## Metabolite changes in human HCT-116 colorectal cancer cells treated with the minor groove binder MGB32 for 24 hours

HCT-116 colorectal cancer cells were exposed for 24 hours to MGB32 and compared with untreated cells. MGB32 is a synthetic analogue of distamycin that binds reversibly in the DNA minor groove and is a candidate colorectal cancer drug. Metabolites were extracted with chloroform and methanol and profiled by untargeted reversed-phase liquid chromatography–mass spectrometry in positive mode.

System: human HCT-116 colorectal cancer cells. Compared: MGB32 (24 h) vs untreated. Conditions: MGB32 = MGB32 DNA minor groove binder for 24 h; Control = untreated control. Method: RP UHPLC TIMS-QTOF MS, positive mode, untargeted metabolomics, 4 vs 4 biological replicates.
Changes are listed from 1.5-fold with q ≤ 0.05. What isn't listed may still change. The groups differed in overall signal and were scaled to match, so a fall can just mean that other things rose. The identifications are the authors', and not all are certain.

Of 85 compounds compared, 4 were higher and 19 lower in “MGB32” than in “Control”.

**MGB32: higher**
  Saccharopine — 2.3x, 4/4 agree
  PC 16:0/16:0 — 2.1x, 4/4 agree
  Cytidine — 2x, 4/4 agree
  5-Aminopentanoic acid — 1.9x, 4/4 agree

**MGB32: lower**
  Sphingosine — 17x, 4/4 agree
  Xanthine — 3.9x, 4/4 agree
  Spermine — 3.8x, 4/4 agree
  Inosine — 2.9x, 4/4 agree
  Hypoxanthine — 2.6x, 4/4 agree
  Pyroglutamic acid — 2.6x, 4/4 agree
  Sphinganine — 2.2x, 4/4 agree
  Guanosine — 2x, 4/4 agree
  Leucine — 1.9x, 4/4 agree
  Mevalonic acid — 1.9x, 4/4 agree
  Tyrosine — 1.8x, 4/4 agree
  Glucosamine 6-phosphate — 1.8x, 4/4 agree
  Cytosine — 1.7x, 4/4 agree
  Glucurono-6,3-lactone — 1.7x, 4/4 agree
  Uracil — 1.7x, 4/4 agree
  Carnosine — 1.7x, 4/4 agree
  Uridine — 1.6x, 4/4 agree
  Guanine — 1.6x, 4/4 agree
  cAMP — 1.5x, 4/4 agree

Decreases dominate. Sphingosine drops most sharply, and the purine breakdown intermediates inosine, hypoxanthine and xanthine fall along with the polyamine spermine, while saccharopine, dipalmitoyl phosphatidylcholine and cytidine rise. A growth-inhibiting compound may leave fewer cells per flask, so small across-the-board decreases could partly reflect less material, and identities are tentative database matches.